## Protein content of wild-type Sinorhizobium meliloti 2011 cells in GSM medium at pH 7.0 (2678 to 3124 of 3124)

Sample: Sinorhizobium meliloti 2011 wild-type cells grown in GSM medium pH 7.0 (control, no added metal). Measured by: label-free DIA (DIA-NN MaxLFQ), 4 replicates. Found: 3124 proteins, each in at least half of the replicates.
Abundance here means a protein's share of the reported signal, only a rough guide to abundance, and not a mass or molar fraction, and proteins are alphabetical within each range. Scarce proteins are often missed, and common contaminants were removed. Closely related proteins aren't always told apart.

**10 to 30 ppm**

| symbol | accession | name |
| --- | --- | --- |
| mnmG | Q92KW2 | tRNA uridine 5-carboxymethylaminomethyl modification enzyme MnmG |
| SMa0223 | Q930S6 | Transcriptional regulator, TetR family |
| SMa0281 | Q930P4 | Mercuric resistance operon regulatory protein |
| SMa1456 | Q92YR8 | Antitoxin Xre/MbcA/ParS-like toxin-binding domain-containing protein |
| SMc00087 | Q92RE4 | Probable metallo-beta-lactamase |
| SMc00829 | Q92RS5 | Probable transcriptional regulator |
| SMc00986 | Q92KK3 | DUF1217 domain-containing protein |
| SMc00995 | Q92QC4 | DUF1489 family protein |
| SMc01452 | Q92NP9 | Ribbon-helix-helix domain-containing protein |
| SM_b20380 | Q92WH3 | Polyamine-transporting ATPase |
| SM_b20753 | Q92TQ5 | Acyl-CoA dehydrogenase |
| SM_b20754 | Q92TQ4 | Probable transcriptional regulator |
| SM_b21101 | Q92VM0 | Conserved hypothetical membrane-anchored protein |
| SM_b21210 | Q92V41 | Two-component response regulator protein |
| SM_b21348 | Q92V10 | 2-deoxy-D-gluconate 3-dehydrogenase protein |
| SM_b21355 | Q92V03 | Oxidoreductase |

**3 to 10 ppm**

| gene name | protein id | protein |
| --- | --- | --- |
| actS | Q92TA1 | histidine kinase |
| araG | Q92W56 | Arabinose import ATP-binding protein AraG |
| argH2 | Q92VM6 | Argininosuccinate lyase 2 |
| arsH | Q92R45 | NADPH-dependent FMN reductase ArsH |
| asfA | Q92MN7 | Oxidoreductase |
| atpB | Q92RM8 | ATP synthase subunit a |
| atpI | Q92RM9 | F0F1 ATP synthase, subunit I transmembrane protein |
| bacA | Q08120 | Bacteroid development protein BacA |
| cgmA | P72302 | Putative cyclic beta-1,2-glucan modification protein |
| cheW3 | Q92LN3 | Chemotaxis protein |
| cls | Q92Q34 | Phospholipase D |
| cobD | Q92P50 | Cobalamin biosynthesis protein CobD |
| cobE | Q92P46 | Probable cobalamin biosynthesis protein |
| cobP | Q92P34 | Bifunctional adenosylcobalamin biosynthesis protein |
| cpaD1 | Q92KU4 | Pilus assembly protein cpaD |
| cutC | Q92SZ1 | PF03932 family protein CutC |
| cyaF3 | Q92NW0 | Probable adenylate/guanylate cyclase |
| cyaK | Q92TN9 | Adenylate cyclase protein |
| dinB1 | Q92QM8 | DNA polymerase IV 1 |
| dinF | Q92S78 | Probable multidrug resistance protein NorM |
| eccH2 | Q92VJ6 | Enoyl-CoA hydratase protein |
| ecnA | B2RED5 | Entericidin A |
| ehuA OR SMb20427 | Q92WC9 | EhuA |
| exoD | Q52923 | Protein ExoD |
| exoH | P33692 | Succinoglycan biosynthesis protein ExoH |
| exoX | Q02730 | Exopolysaccharide production repressor protein |
| exsA | Q7ANN9 | MsbA-like saccharide exporting ABC transporter protein, consisting of ATP-binding and permease domains |
| fbpB | Q92RX0 | ABC-type Fe3+ transport system, permease component |
| fdhE | Q931D7 | Protein FdhE homolog |
| fixI | P18398 | Nitrogen fixation protein FixI |
| flaF | Q7APE8 | Flagellin synthesis regulator |
| flgF | O54248 | Flagellar basal-body rod protein FlgF |
| flgG | Q52946 | Flagellar basal-body rod protein FlgG |
| ftsI | Q92NL5 | Probable peptidoglycan synthetase FtsI |
| ftsW | Q92NL8 | Cell wall polymerase |
| glcD | Q92RS3 | Probable glycolate oxidase subunit |
| glgX2 | Q92U64 | Isoamylase |
| gpmB | Q92RH5 | Probable phosphoglycerate mutase |
| gstR | Q92XF4 | GstR-like transcriptional regulator protein |
| hemA | P08080 | 5-aminolevulinate synthase |
| hpcH | Q92TE1 | 2,4-dihydroxyhept-2-ene-1,7-dioic acid aldolase |
| ispH | Q92RG2 | 4-hydroxy-3-methylbut-2-enyl diphosphate reductase |
| lacR | Q92TF4 | LacR |
| lipB | Q92QD5 | Octanoyltransferase |
| lpxC | Q92NM5 | UDP-3-O-acyl-N-acetylglucosamine deacetylase |
| lrp2 | Q92PV1 | Probable leucine-responsive transcriptional regulator, AsnC family |
| mcpU | Q92RJ4 | Probable chemoreceptor (Methyl-accepting chemotaxis) transmembrane protein |
| merA1 | Q92SF1 | Mercuric reductase |
| mrcB | Q92Y40 | Lectin-like protein BA14k |
| mtgA | Q92L23 | Biosynthetic peptidoglycan transglycosylase |
| mtnA | Q92TI2 | Methylthioribose-1-phosphate isomerase |
| nadD | Q92LB1 | Probable nicotinate-nucleotide adenylyltransferase |
| nifS | Q92PK8 | Cysteine desulfurase |
| nodP | P13441 | Sulfate adenylyltransferase subunit 2 |
| nosF | Q7D4K3 | NosF ATPase |
| nosL | Q7D4K1 | NosL copper chaperone |
| nuoK1 | Q92QP2 | NADH-quinone oxidoreductase subunit K 1 |
| olsB | Q92SJ1 | L-ornithine N(alpha)-acyltransferase |
| parA | Q92KW4 | Probable chromosome partitioning protein ParA |
| pcaF | Q92TL0 | 3-oxoadipyl-CoA thiolase |
| pcaQ | Q92TL9 | PcaQ transcriptional activator |
| pcaR | Q92TL3 | PcaR transcriptional activator |
| pgiA1 | Q92MQ8 | Putative glucose-6-phosphate isomerase 1 |
| phaAB | Q52978 | Probable K(+)/H(+) antiporter subunit A/B |
| phaE2 | Q92R99 | Probable Na(+)/H(+)-antiporter |
| phaF2 | Q52965 | PhaF2 protein |
| pqqD | Q9EXU9 | PqqA binding protein |
| R02474 | P42878 | Uncharacterized protein R02474 |
| R03107 | Q92LF6 | L-proline cis-4-hydroxylase |
| RA0666 | P13486 | Uncharacterized protein RA0666 |
| RA0787 | Q92YS6 | Probable 5-dehydro-4-deoxyglucarate dehydratase |
| RA1061 | Q92Y27 | NAD(P)H dehydrogenase (quinone) 3 |
| ragA | Q92R88 | Probable response regulator |
| RB0789 | Q92VB9 | 5-hydroxyisourate hydrolase 1 |
| rbsA1 | Q92S10 | Ribose import ATP-binding protein RbsA 1 |
| recF | P56903 | DNA replication and repair protein RecF |
| rkpH | Q92S53 | 3-dehydrosphinganine reductase |
| rnpA | Q92SF4 | Ribonuclease P protein component |
| rpoH2 | G3XCP8 | RNA polymerase sigma factor |
| rppH | Q92LA8 | RNA pyrophosphohydrolase |
| selB | Q931D5 | Selenocysteine-specific elongation factor |
| SMa0036 | Q931C7 | ABC transporter, ATP-binding protein |
| SMa0083 | Q931A2 | ABC transporter, ATP-binding protein |
| SMa0085 | Q931A1 | Dehydrogenase |
| SMa0093 | Q930Z7 | Probable branched-chain-amino-acid aminotransferase |
| SMa0136 | Q930X3 | AI-2E family transporter |
| SMa0168 | Q930V5 | Ribosomal RNA adenine methylase transferase N-terminal domain-containing protein |
| SMa0320 | Q930M2 | Short chain alcohol dehydrogenase-related dehydrogenase |
| SMa0326 | Q930L8 | Short chain alcohol dehydrogenase-related dehydrogenase |
| SMa0374 | Q930J4 | Dioxygenase/lyase |
| SMa0489 | Q930E1 | ABC transporter, ATP-binding protein |
| SMa0498 | Q930D6 | Transcriptional regulator, LysR family |
| SMa0574 | Q92ZZ8 | 3-keto-5-aminohexanoate cleavage protein |
| SMa0707 | Q92ZS6 | Dihydrodipicolinate synthase family protein |
| SMa0714 | Q92ZS0 | ABC transporter, ATP-binding protein, carboxyl terminus |
| SMa0750 | Q92ZQ0 | Transcriptional regulator, LysR family |
| SMa0791 | Q92ZM8 | Amino acid synthesis family protein |
| SMa0882 | Q92ZK2 | Abasic site processing protein |
| SMa0937 | Q92ZH9 | Mechanosensitive ion channel family protein |
| SMa0945 | Q92ZH4 | Transmembrane protein |
| SMa0950 | Q92ZH2 | ABC transporter, periplasmic solute-binding protein |
| SMa1037 | Q92S44 | TolC family protein |
| SMa1060 | Q92ZB6 | DUF1254 domain-containing protein |
| SMa1076 | Q92ZA9 | HTH cro/C1-type domain-containing protein |
| SMa1155 | Q92Z67 | Cation transport P-type ATPase |
| SMa1349 | Q92YX5 | Transcriptional regulator, GntR family |
| SMa1354 | Q92YX2 | Isomerase |
| SMa1461 | Q92YR6 | Mandelate racemase/muconate lactonizing enzyme family protein |
| SMa1480 | Q92YQ7 | Transcriptional regulator, LysR family |
| SMa1501 | Q92YP6 | Vanillate O-demethylase oxygenase-like C-terminal catalytic domain-containing protein |
| SMa1515 | Q92YN9 | Uncharacterized protein |
| SMa1550 | Q92YM9 | Response regulator |
| SMa1585 | Q92YL2 | Uncharacterized protein |
| SMa1632 | Q92YJ0 | Transcriptional regulator, LysR family |
| SMa1776 | Q92YA4 | Alpha/beta hydrolase |
| SMa1835 | Q92Y76 | N-acetyltransferase domain-containing protein |
| SMa1872 | Q92Y58 | Threonine dehydratase |
| SMa1929 | Q92Y29 | Nucleoside kinase |
| SMa1963 | Q92Y12 | O-Methyltransferase |
| SMa1976 | Q92Y03 | Epimerase/aldolase |
| SMa1993 | Q92XZ6 | Hydrolase |
| SMa2037 | Q92XX3 | Oxidoreductase |
| SMa2231 | Q92XP1 | PIN domain-containing protein |
| SMa2241 | Q92XN6 | Three-Cys-motif partner protein TcmP |
| SMa2243 | Q92XN5 | Three-Cys-motif partner protein TcmP |
| SMa2253 | Q92XN0 | PIN domain-containing protein |
| SMc00003 | Q92RH6 | Chaperone protein |
| SMc00084 | Q92RE6 | Uncharacterized protein |
| SMc00088 | Q92RE1 | Transmembrane protein |
| SMc00139 | Q92PA8 | Amino acid transport system permease |
| SMc00243 | Q92PR2 | Transport system permease ABC transporter |
| SMc00259 | Q92PP9 | PPC domain-containing protein |
| SMc00260 | Q92PP8 | Oxidoreductase |
| SMc00275 | Q92PN4 | Transcription regulator |
| SMc00460 | Q92SP9 | DUF1513 domain-containing protein |
| SMc00481 | Q92KA3 | Hypothetical transmembrane protein |
| SMc00490 | Q92PH9 | Transcription regulator GntR family |
| SMc00649 | Q92MA9 | tRNA/rRNA methyltransferase |
| SMc00677 | Q92MD1 | Aminotransferase |
| SMc00693 | Q92ME4 | Type II toxin-antitoxin system ParD family antitoxin |
| SMc00715 | Q92JZ3 | Hypothetical transmembrane protein |
| SMc00763 | Q92RY0 | NAD(P)/FAD-dependent oxidoreductase |
| SMc00780 | Q92RW5 | Probable HTH-type transcriptional regulator, LysR family |
| SMc00812 | Q92RT8 | VOC domain-containing protein |
| SMc00830 | Q92KM0 | Hypothetical transmembrane protein |
| SMc00865 | Q92KK8 | Glycosyl transferase |
| SMc00922 | Q92RR9 | Probable cytosine/uracil/thiamine/allantoin permease |
| SMc00929 | Q92RP2 | Probable transcriptional regulator |
| SMc00952 | Q92PT6 | DSBA-like thioredoxin domain-containing protein |
| SMc00955 | Q92PT3 | Alpha/beta fold hydrolase |
| SMc00966 | Q92RI5 | Acetyl-CoA C-acetyltransferase |
| SMc01011 | Q92QA9 | Carboxypeptidase regulatory-like domain-containing protein |
| SMc01020 | Q92QA4 | Probable oxidoreductase |
| SMc01038 | Q92Q92 | Coenzyme Q-binding protein COQ10 START domain-containing protein |
| SMc01039 | Q92Q91 | CinA C-terminal domain-containing protein |
| SMc01093 | Q92SG8 | Esterase/lipase |
| SMc01102 | Q92SH7 | DNA recombination protein RmuC homolog |
| SMc01122 | Q92SJ0 | VOC domain-containing protein |
| SMc01147 | Q92SK5 | Heme chaperone HemW |
| SMc01432 | Q92K48 | Helicase HerA central domain-containing protein |
| SMc01437 | Q92NR0 | Acetyltransferase |
| SMc01457 | Q92NP7 | Probable acriflavine resistance protein |
| SMc01502 | Q92N08 | Hydrolase phosphatase |
| SMc01509 | Q92N12 | Hypothetical transmembrane protein |
| SMc01557 | Q92NA5 | Hypothetical signal peptide protein |
| SMc01583 | Q92N88 | Glucose/Sorbosone dehydrogenase domain-containing protein |
| SMc01597 | Q92NI8 | Amino-acid permease |
| SMc01619 | Q92K33 | Oxidoreductase |
| SMc01648 | Q92NE6 | Probable acyl esterase |
| SMc01664 | Q92ND2 | Transcriptional regulator |
| SMc01790 | Q92QS8 | Glycosyltransferase |
| SMc01798 | Q92QS0 | Calcineurin-like phosphoesterase domain-containing protein |
| SMc01813 | Q92QQ4 | Endonuclease/exonuclease/phosphatase domain-containing protein |
| SMc01909 | Q92QQ0 | Calcineurin-like phosphoesterase domain-containing protein |
| SMc01933 | Q92QN3 | Ribbon-helix-helix protein CopG domain-containing protein |
| SMc01975 | Q92MV0 | Transcription regulator GntR family |
| SMc01976 | Q92MU9 | Trans-sulfuration enzyme family protein |
| SMc01989 | Q92MT7 | VOC domain-containing protein |
| SMc02026 | Q926C4 | beta-lactamase |
| SMc02034 | Q92MR6 | Oxidoreductase |
| SMc02054 | Q92Q16 | Conserved hypothetical transmembrane protein |
| SMc02116 | Q92Q69 | Salicylate hydroxylase |
| SMc02156 | Q92SB8 | Major antigenic peptide PEB |
| SMc02158 | Q92SC0 | Acyltransferase |
| SMc02160 | Q92SC2 | Probable permease |
| SMc02177 | Q92SD4 | FecR protein domain-containing protein |
| SMc02184 | Q92SB3 | HTH-type transcriptional regulator |
| SMc02287 | Q92S36 | Resolvase, N-terminal domain |
| SMc02314 | Q92KN3 | Serine kinase |
| SMc02326 | Q92KN8 | DUF4145 domain-containing protein |
| SMc02334 | Q92MQ2 | Carbohydrate kinase |
| SMc02335 | Q92MQ1 | Carbohydrate kinase |
| SMc02343 | Q92MP2 | Transport protein |
| SMc02354 | Q92MN2 | N-formylglutamate amidohydrolase |
| SMc02379 | Q92R75 | Probable glycine betaine ABC transporter, permease |
| SMc02394 | Q92R62 | HTH cro/C1-type domain-containing protein |
| SMc02441 | Q92MK0 | DUF1178 family protein |
| SMc02477 | Q92LJ3 | HTH cro/C1-type domain-containing protein |
| SMc02491 | Q92JU6 | ATPase AAA-type core domain-containing protein |
| SMc02518 | Q92LM3 | Glycerol-3-phosphate and glycerol ABC transporter, ATP-binding component |
| SMc02553 | Q92R22 | Abasic site processing protein |
| SMc02561 | Q92KH1 | Protein tyrosine phosphatase |
| SMc02565 | Q92KH2 | AraR-like winged helix DNA-binding domain-containing protein |
| SMc02589 | Q92T97 | ABC transporter substrate-binding protein |
| SMc02696 | Q92N64 | MaoC-like domain-containing protein |
| SMc02776 | Q92TD9 | Altronate hydrolase, UxaA family |
| SMc02848 | Q92T16 | SH3b domain-containing protein |
| SMc02851 | Q92T13 | Transcriptional regulator |
| SMc02866 | Q92T04 | Transcriptional regulator |
| SMc02880 | Q92SZ0 | ROK family protein |
| SMc02888 | Q92SY5 | Transcription regulator |
| SMc02910 | Q92SW7 | Probable MFS permease |
| SMc02983 | Q92LY7 | Ornithine, DAP, or arginine decarboxylase |
| SMc03057 | Q92RY5 | Conserved hypothetical transmembrane protein |
| SMc03102 | Q92LP4 | Carbon monoxide dehydrogenase large subunit transmembrane protein |
| SMc03123 | Q92LR0 | Transcriptional regulator |
| SMc03176 | Q92JW3 | Metallo-beta-lactamase domain-containing protein |
| SMc03177 | Q92LV8 | DNA ligase (ATP) |
| SMc03185 | Q92LV5 | NADPH dehydrogenase quinone reductase transmembrane protein |
| SMc03236 | Q92LH4 | Glutamine amidotransferase |
| SMc03246 | Q92LG2 | Phage-related integrase |
| SMc03285 | Q92LD5 | Hypothetical lipopotein protein |
| SMc03815 | Q92L83 | ATP binding ABC transporter |
| SMc03836 | Q92L64 | Arylesterase |
| SMc03868 | Q92L34 | N-acetyltransferase domain-containing protein |
| SMc03968 | Q92M89 | Oxidoreductase |
| SMc03975 | Q92M83 | Transcription regulator LysR family |
| SMc04052 | Q92M22 | Transcription regulator MarR family |
| SMc04115 | Q92KU5 | Pilus formation protein N-terminal domain-containing protein |
| SMc04153 | Q92T80 | Aminomethyltransferase |
| SMc04166 | Q92P04 | Bacteriocin-protection protein |
| SMc04179 | Q92NZ3 | Transmembrane protein |
| SMc04237 | Q92P83 | Uncharacterized protein |
| SMc04347 | Q92P11 | 2Fe-2S ferredoxin-type domain-containing protein |
| SMc04360 | Q92K54 | Aminoglycoside phosphotransferase domain-containing protein |
| SMc04442 | Q92NB4 | Acetyltransferase |
| SM_b20024 | Q92XD5 | Pseudouridine synthase |
| SM_b20042 | Q92XB7 | HTH DNA binding domain-containing protein |
| SM_b20055 | Q92XA7 | Transcriptional regulator protein |
| SM_b20069 | Q92X93 | Probable Na+/aminoacid symporter |
| SM_b20073 | Q92X89 | 3-oxoacyl-[acyl-carrier-protein] reductase |
| SM_b20103 | Q92X59 | Probable FAD-dependent oxidoreductase |
| SM_b20106 | Q92X56 | Transcriptional regulator protein |
| SM_b20114 | Q92X48 | Ribonuclease activity regulator RraA |
| SM_b20116 | Q92X46 | Amylo-alpha-1,6-glucosidase |
| SM_b20165 | Q92WZ7 | Uncharacterized protein |
| SM_b20181 | Q92WY1 | ABC transporter periplasmic solute-binding protein |
| SM_b20211 | Q7ANS9 | Transcriptional regulator protein |
| SM_b20269 | Q92WS0 | Uncharacterized protein |
| SM_b20276 | Q92WR3 | Transcriptional regulator protein |
| SM_b20349 | Q92WK4 | ABC transporter, periplasmic solute-binding protein |
| SM_b20378 | Q92WH5 | Succinate-semialdehyde dehydrogenase |
| SM_b20379 | Q92WH4 | Adenosylmethionine-8-amino-7-oxononanoatetransami nase |
| SM_b20445 | Q92WB6 | Zinc-binding deydrogenase |
| SM_b20453 | Q926B8 | Gluconolactonase protein |
| SM_b20475 | Q92W88 | PhnB-like domain-containing protein |
| SM_b20536 | Q92W30 | DUF2264 domain-containing protein |
| SM_b20537 | Q92W29 | Probable transcriptional regulator |
| SM_b20573 | Q92TM6 | FMN reductase |
| SM_b20604 | Q92TJ6 | ABC transporter, permease |
| SM_b20609 | Q92TJ2 | histidine kinase |
| SM_b20619 | Q92TI6 | Probable transcriptional regulator |
| SM_b20626 | Q92TI0 | Transcriptional regulator, AraC family protein |
| SM_b20631 | Q92TH5 | Glycoside hydrolase family 127 protein |
| SM_b20668 | Q92TW9 | 3-hydroxyisobutyrate dehydrogenase |
| SM_b20687 | Q92TV1 | Probable O-linked GlcNAc transferase |
| SM_b20702 | Q92TT6 | Regulatory protein, possibly two-component response regulator |
| SM_b20708 | Q92TT2 | Methylated-DNA--protein-cysteine methyltransferase |
| SM_b20824 | Q92VY3 | Glycosyltransferase involved in capsule biosynthesis |
| SM_b20835 | Q92VW9 | HEPN domain-containing protein |
| SM_b20840 | Q92VW4 | N-acetyltransferase domain-containing protein |
| SM_b20847 | Q92UJ0 | Probable transcriptional regulator |
| SM_b20870 | Q92UG7 | Transcriptional regulator, lysR family protein |
| SM_b20901 | Q92UD6 | Transcriptional regulator protein |
| SM_b20992 | Q92UL0 | FAD-dependent urate hydroxylase HpyO/Asp monooxygenase CreE-like FAD/NAD(P)-binding domain-containing protein |
| SM_b20994 | Q92UK7 | Rrf2 family transcriptional regulator |
| SM_b21005 | Q92UJ7 | YdhG-like domain-containing protein |
| SM_b21015 | Q92VV8 | Enzyme, similar to oxidoreductases protein |
| SM_b21016 | Q926H7 | Autoinducer 2-binding protein LsrB |
| SM_b21051 | Q92VR9 | UDP-glucose 6-dehydrogenase |
| SM_b21057 | Q92VR3 | PIG-L family deacetylase |
| SM_b21128 | Q92VJ4 | Conserved hypothetical membrane-anchored protein |
| SM_b21152 | Q92V91 | ABC transporter, ATP-binding protein |
| SM_b21156 | Q92V87 | SnoaL-like domain-containing protein |
| SM_b21158 | Q92V85 | Transcriptional regulator, probably of sugar phosphate metabolism protein |
| SM_b21180 | Q92V68 | Transcriptional regulator, LysR family protein |
| SM_b21201 | Q92V51 | C4-dicarboxylate transport sensor protein |
| SM_b21235 | Q92VG6 | Methionyl-tRNA formyltransferase |
| SM_b21253 | Q92VE9 | Polysaccharide deacetylase |
| SM_b21280 | Q92VC4 | Phosphoribosyltransferase domain-containing protein |
| SM_b21291 | Q92VB3 | Transcriptional regulator, lysR family protein |
| SM_b21350 | Q92V08 | Transcriptional regulator, GntR family protein |
| SM_b21372 | Q92UY4 | Transcriptional regulator, LacI family protein |
| SM_b21373 | Q92UY3 | Probable tagatose 6-phosphate kinase |
| SM_b21471 | Q92U45 | DUF982 domain-containing protein |
| SM_b21492 | Q92U22 | DUF922 domain-containing protein |
| SM_b21506 | Q92U07 | Probable exopolysaccharide transport protein |
| SM_b21512 | Q92U01 | GNAT family N-acetyltransferase |
| SM_b21521 | Q92TZ2 | Hypothetical exported protein, glycine-rich |
| SM_b21545 | Q92UV1 | Two-component response regulator protein |
| SM_b21560 | Q92UT7 | histidine kinase |
| SM_b21592 | Q92UR1 | Sugar uptake ABC transporter ATP-binding protein |
| SM_b21634 | Q92TG6 | ADP-dependent short-chain-acyl-CoA hydrolase |
| SM_b22011 | B2FDD1 | Class I SAM-dependent methyltransferase |
| SM_b22018 | B2FDE1 | Plasmid stabilization protein |
| SM_b22025 | B2FDD3 | Plasmid pSymB |
| sufA | Q92PL4 | FeS assembly scaffold |
| surf1 | Q92RG3 | SURF1-like protein |
| tag | Q92RS0 | Probable DNA-3-methyladenine glycosylase I |
| thrC2 | Q930E3 | Threonine synthase |
| thuR | Q7ANS3 | ThuR transcriptional repressor |
| tilS | Q92JY3 | tRNA(Ile)-lysidine synthase |
| ubiA | Q92RK5 | 4-hydroxybenzoate octaprenyltransferase |
| uvrD2 | Q92XJ5 | DNA 3'-5' helicase |
| xdhB2 | Q92UJ2 | Probable xanthine dehydrogenase protein |
| xerC | Q92LK1 | Tyrosine recombinase XerC |
| znuC | Q92P76 | Zinc import ATP-binding protein ZnuC |
| zur | Q92P78 | Ferric uptake regulation protein |

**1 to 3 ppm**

| gene | accession | description |
| --- | --- | --- |
| ade2 | Q92VC6 | Adenine deaminase 2 |
| ccmH | P45406 | Cytochrome c-type biogenesis protein CcmH |
| chaC | Q92MG3 | Gamma-glutamylcyclotransferase |
| cpaE1 | Q92T40 | Response regulator |
| cya1 | P19485 | Adenylate cyclase 1 |
| deoR | Q92VA5 | Transcriptional regulator, deoR family protein |
| dppB2 | Q92N27 | Dipeptide transport system permease ABC transporter |
| eryB | Q92NH3 | Glycerol-3-phosphate dehydrogenase |
| eutE | Q92WC2 | EutE |
| flgC | Q52944 | Flagellar basal-body rod protein FlgC |
| ftsK2 | Q92TK5 | Cell division protein FtsK like protein |
| macB | Q92NU9 | Macrolide export ATP-binding/permease protein MacB |
| mcpE | Q52877 | Probable chemoreceptor McpE |
| ntrR1 | Q7APC4 | Ribonuclease VapC |
| ntrR2 | Q92ZF7 | Ribonuclease VapC |
| phoD | Q7ANR1 | Phosphate uptake ABC transporter periplasmic solute-binding protein |
| R00878 | Q92RJ3 | Uncharacterized RNA methyltransferase R00878 |
| SMa0017 | Q931D4 | Uncharacterized protein |
| SMa0259 | Q930Q7 | BD-FAE-like domain-containing protein |
| SMa0291 | Q930N9 | Uncharacterized protein |
| SMa0303 | Q930N1 | Transcriptional regulator, LysR family |
| SMa0682 | Q92ZT8 | Decarboxylase (Lysine, ornithine, arginine) |
| SMa0687 | Q92ZT5 | Signal peptide protein |
| SMa1038 | Q92S43 | Copper-containing oxidoreductase |
| SMa1091 | Q92ZA0 | SRPBCC family protein |
| SMa1124 | Q92Z84 | Membrane protein |
| SMa1134 | Q92Z79 | DUF305 domain-containing protein |
| SMa1207 | Q92Z40 | Transcriptional regulator, CAP/Crp family |
| SMa1612 | Q92YJ8 | Transposase |
| SMa1711 | Q92YE3 | Arginase/agmatinase/formimionoglutamate hydrolase family protein |
| SMa1966 | Q92Y10 | Transcriptional regulator, LysR family |
| SMa2027 | Q92XX9 | Transcriptional regulator, LysR family |
| SMa2049 | Q92XX0 | HTH lacI-type domain-containing protein |
| SMa2207 | Q92XQ3 | ABC transporter, ATP-binding protein |
| SMc00104 | Q92KJ0 | Phosphatase |
| SMc00183 | Q92PE2 | NADPH-dependent FMN reductase-like domain-containing protein |
| SMc00562 | Q92R02 | Transcription regulator, MarR family |
| SMc00735 | Q92JZ7 | Probable glutamyl-tRNA synthetase |
| SMc00822 | Q92RS9 | Type II toxin-antitoxin system HigB family toxin |
| SMc00877 | Q92RN3 | Transcriptional regulator |
| SMc00886 | Q92RP1 | Methyltransferase |
| SMc01107 | Q92SI2 | DUF1150 family protein |
| SMc01133 | Q92SJ6 | Hypothetical transmembrane protein |
| SMc01177 | Q92PV8 | PIN domain-containing protein |
| SMc01663 | Q92ND3 | Probable dimethylglycine dehydrogenase |
| SMc01796 | Q92QS2 | BioF2-like acetyltransferase domain-containing protein |
| SMc01854 | Q92NL0 | Probable N-acetylmuramoyl-L-alanine amidase |
| SMc01907 | Q92KF3 | Hypothetical transmembrane protein |
| SMc01962 | Q92MW3 | CN hydrolase domain-containing protein |
| SMc02022 | Q92MS7 | Transcription regulator LacI family |
| SMc02179 | Q92SD5 | Calcineurin-like phosphoesterase domain-containing protein |
| SMc02249 | Q92S73 | histidine kinase |
| SMc02313 | Q92KN4 | HicB-like antitoxin of toxin-antitoxin system domain-containing protein |
| SMc02461 | Q92R61 | Type II toxin-antitoxin system RelE/ParE family toxin |
| SMc02882 | Q92SY8 | Transmembrane protein |
| SMc02895 | Q92SX9 | Probable permease |
| SMc02900 | Q92SX4 | DUF1127 domain-containing protein |
| SMc04161 | Q92P09 | Activator of Hsp90 ATPase homologue 1-like C-terminal domain-containing protein |
| SMc04170 | Q92P00 | Two 2-component receiver domain-containing protein |
| SMc04211 | Q92K85 | Hypothetical transmembrane protein |
| SMc04339 | Q92K71 | Methylene-tetrahydrofolate reductase C-terminal domain-containing protein |
| SMc04393 | Q92L00 | Dextrin ABC sugar transporter, ATP-binding component |
| SMc04429 | Q92KQ2 | TIGR02646 family protein |
| SMc04432 | Q92KN5 | BrnA antitoxin family protein |
| SM_b20021 | Q92XD8 | Transcriptional regulator protein |
| SM_b20072 | Q92X90 | ABC transporter, periplasmic solute-binding protein |
| SM_b20117 | Q92X45 | Hypothetical sugar transferase protein |
| SM_b20173 | Q92WY9 | Methanol dehydrogenase protein, large subunit |
| SM_b20264 | Q92WS5 | Amino acid ABC transporter permease protein |
| SM_b20288 | Q92WQ1 | Hydrolase |
| SM_b20366 | Q92WI7 | Transcriptional regulator protein |
| SM_b20369 | Q92WI4 | ABC transporter |
| SM_b20371 | Q92WI2 | Ribose-5-phosphate isomerase |
| SM_b20398 | Q92WF5 | Hydrolase |
| SM_b20467 | Q92W96 | Sensor kinase protein |
| SM_b20494 | Q92W69 | Transcriptional regulator protein |
| SM_b20495 | Q92W68 | Tetratricopeptide repeat protein |
| SM_b20648 | Q92TY7 | Oxidoreductase protein |
| SM_b20662 | Q92TX5 | 3-oxoacyl-[acyl-carrier-protein] reductase |
| SM_b20676 | Q92TW2 | DUF930 domain-containing protein |
| SM_b20688 | Q92TV0 | KANL3/Tex30 alpha/beta hydrolase-like domain-containing protein |
| SM_b20860 | Q92UH7 | Probable non-heme chloroperoxidase |
| SM_b20865 | Q92UH2 | NAD(P)-binding domain-containing protein |
| SM_b20866 | Q92UH1 | Metallo-beta-lactamase domain-containing protein |
| SM_b20968 | Q92UN1 | Glycogen debranching enzyme |
| SM_b21115 | Q92VK7 | Response regulator protein |
| SM_b21159 | Q92V84 | Short-chain dehydrogenase |
| SM_b21257 | Q92VE5 | Hypothetical adenylate cyclase, truncated protein |
| SM_b21421 | Q926F2 | ABC transporter, periplasmic solute-binding protein |
| SM_b21525 | Q92UX1 | Aspartate transaminase |
| SM_b21583 | Q92UR9 | Uncharacterized protein |
| SM_b22007 | B2FDC7 | Acyl carrier protein |
| thiD | P56904 | Hydroxymethylpyrimidine/phosphomethylpyrimidine kinase |
| ureD | P42888 | Urease accessory protein UreD |
| uvrC | Q92QX2 | UvrABC system protein C |
| virB5 | Q92YZ7 | VirB5 type IV secretion protein |
| xdhA2 | Q92UJ3 | Xanthine dehydrogenase |

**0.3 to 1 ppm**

| symbol | accession | description |
| --- | --- | --- |
| cheW | Q52881 | Chemotaxis protein CheW |
| exoO | P33697 | Succinoglycan biosynthesis protein ExoO |
| fliK | Q92RZ5 | FliK hook length control protein |
| folK | Q92PF3 | 2-amino-4-hydroxy-6-hydroxymethyldihydropteridine pyrophosphokinase |
| mexF1 | Q92SH0 | Efflux pump membrane transporter |
| SMa0062 | Q931B5 | Transcriptional regulator, GntR family |
| SMa0557 | Q930A8 | Transcriptional regulator, LysR family |
| SMa2353 | Q92XH9 | Oxidoreductase |
| SMc00497 | Q92PI4 | Hypothetical tramsmembrane protein |
| SMc00504 | Q92PJ0 | Transcription regulator |
| SMc01618 | Q92NH4 | Sugar kinase |
| SMc04000 | Q92JX2 | DUF465 domain-containing protein |
| SMc04246 | Q92K77 | Hypothetical transmembrane signal peptide protein |
| SM_b20441 | Q92WC0 | Transcriptional regulator, GntR family |

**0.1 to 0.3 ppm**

| gene | accession | protein name |
| --- | --- | --- |
| ibpA | Q92M33 | Probable heat shock protein |
| SM_b21596 | Q92UQ8 | Xylose isomerase-like TIM barrel domain-containing protein |